== Haloferax volcanii cbiT (cobalt-precorrin-6B C15-methyltransferase (decarboxylating) ==

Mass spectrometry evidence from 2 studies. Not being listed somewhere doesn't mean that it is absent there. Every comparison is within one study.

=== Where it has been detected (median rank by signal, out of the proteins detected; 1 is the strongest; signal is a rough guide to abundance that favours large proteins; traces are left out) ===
* cultured cells  no. 110 of 2200 (1 study)

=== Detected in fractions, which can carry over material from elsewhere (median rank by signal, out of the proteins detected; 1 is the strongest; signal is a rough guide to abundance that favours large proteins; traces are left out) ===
* cultured cells, soluble fraction  no. 250 of 2200 (1 study)
* cultured cells, membranes  no. 350 of 2200 (1 study)